Title: Small integral membrane protein 26 (Smim26) in Cricetulus griseus

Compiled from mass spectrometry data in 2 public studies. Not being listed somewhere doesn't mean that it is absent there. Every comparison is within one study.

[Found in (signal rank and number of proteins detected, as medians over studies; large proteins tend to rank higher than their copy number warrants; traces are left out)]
CHO-K1GS cells — no. 1900 of 4700 (1 study)
CHO-K1 cells — no. 2100 of 5500 (1 study)

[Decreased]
stationary phase (168 h) vs exponential growth phase (96 h) [non-antibody-producing CHO-K1GS cells grown in shake-flask culture]: 1.5x (n=4)